DDRGK domain containing 1 (DDRGK1), Chlorocebus sabaeus

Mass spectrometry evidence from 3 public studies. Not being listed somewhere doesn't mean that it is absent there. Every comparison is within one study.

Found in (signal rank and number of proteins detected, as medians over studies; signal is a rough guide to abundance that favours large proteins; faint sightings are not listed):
Vero E6 cells; no. 2700 of 6100 (1 study)
Vero E6 cells (Chlorocebus sabaeus with Severe acute respiratory syndrome coronavirus 2); no. 2700 of 5300 (2 studies, 2400 to 3000)
COS-7 cells; no. 3500 of 7900 (1 study)